Aminomethyltransferase, mitochondrial (AMT), Bos taurus

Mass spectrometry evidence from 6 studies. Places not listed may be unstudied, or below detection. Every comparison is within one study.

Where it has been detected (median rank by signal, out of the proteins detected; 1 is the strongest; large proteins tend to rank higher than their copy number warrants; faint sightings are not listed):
- kidney  rank 690 of 5200 (1 study)
- liver  rank 300 of 720 (1 study)
- blastocyst  rank 660 of 2000 (1 study)
- arcuate nucleus  rank 2600 of 4300 (1 study)

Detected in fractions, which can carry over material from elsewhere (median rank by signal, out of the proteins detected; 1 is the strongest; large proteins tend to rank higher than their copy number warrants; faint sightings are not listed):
- heart, mitochondria  rank 840 of 3500 (1 study)

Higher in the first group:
- pools of 4 in vivo-developed embryos from Holstein donor cows | blastocyst vs 8-12 cell stage | 10-fold (n=4)